Title: leuD (3-isopropylmalate dehydratase small subunit), Pseudomonas putida

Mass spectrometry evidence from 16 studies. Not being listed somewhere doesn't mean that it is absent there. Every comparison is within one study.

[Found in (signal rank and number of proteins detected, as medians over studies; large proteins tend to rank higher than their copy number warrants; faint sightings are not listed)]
  cultured cells; rank 330 of 2000 (16 studies, middle half 250 to 520)

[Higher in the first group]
  high sugar mixture vs glucose minimal medium, evolved strain LSM1 [cells of engineered Pseudomonas putida KT2440 strains]: 2.8× (n=4)

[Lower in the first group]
  acetate vs glucose as carbon source [Pseudomonas putida KT2440 wild-type strain cultures]: 1.6× (n=3)